**serpinf2a – serine (or cysteine) peptidase inhibitor, clade F, member 2a in Danio rerio [ENSDARP00000123643]**

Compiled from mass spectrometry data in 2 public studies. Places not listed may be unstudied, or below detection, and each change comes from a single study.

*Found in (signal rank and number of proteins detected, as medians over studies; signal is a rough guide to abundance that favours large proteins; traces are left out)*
• sperm: #2200 of 4700 (1 study)
• atrium: #2400 of 5300 (1 study)
• ventricle: #2900 of 5000 (1 study)